Pseudomonas aeruginosa PA3578, Uncharacterized isomerase PA3578

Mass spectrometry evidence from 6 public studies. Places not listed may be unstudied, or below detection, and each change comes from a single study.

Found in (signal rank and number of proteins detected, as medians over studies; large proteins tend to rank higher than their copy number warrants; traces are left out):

cultured cells (Pseudomonas aeruginosa with Pseudomonas phage phiKZ) | no. 1300 of 2700 (1 study)
cultured cells | no. 1700 of 3600 (4 studies, 1100 to 2300)
cultured cells (Pseudomonas aeruginosa with Pseudomonas phage WCHPA-P1) | no. 2100 of 3400 (1 study)